Rattus norvegicus NXPE family member 4 (Nxpe4)

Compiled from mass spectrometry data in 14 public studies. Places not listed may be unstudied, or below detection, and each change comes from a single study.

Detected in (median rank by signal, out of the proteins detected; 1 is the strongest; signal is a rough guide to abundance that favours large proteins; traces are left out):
* submandibular gland | #300 of 4700 (1 study)
* liver | #1400 of 3400 (11 studies, middle half 1200 to 1600)
* urine | #1200 of 1900 (1 study)

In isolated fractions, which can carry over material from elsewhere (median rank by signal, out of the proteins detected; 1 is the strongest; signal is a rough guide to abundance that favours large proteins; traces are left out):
* liver, microsomes | #770 of 5400 (1 study)

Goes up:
* pregnancy (day 18 of gestation) vs non-pregnant — liver of adult female Wistar rats — 1.5x (n=7)

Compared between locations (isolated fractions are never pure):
* testis vs liver, both fresh frozen — Rattus norvegicus — quantified only in liver frozen (n=4)